== chc1-b-prov – Chc1-b-prov protein, Xenopus laevis ==

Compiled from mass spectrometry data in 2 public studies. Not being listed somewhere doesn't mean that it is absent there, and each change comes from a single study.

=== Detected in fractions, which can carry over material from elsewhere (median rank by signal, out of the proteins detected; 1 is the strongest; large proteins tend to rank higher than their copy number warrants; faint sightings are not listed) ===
  egg extract, chromatin  no. 220 of 1100 (2 studies, 150 to 290)

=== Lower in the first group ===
  UV-C irradiated DNA vs untreated DNA — sperm chromatin re-isolated from Xenopus laevis egg extract — 2.5x (n=4)
  UV-C (2000 J/m2) treated vs untreated sperm chromatin, both in mock-depleted extract — chromatin-bound proteins from sperm chromatin incubated in Xenopus laevis egg extract — 1.6x (n=4)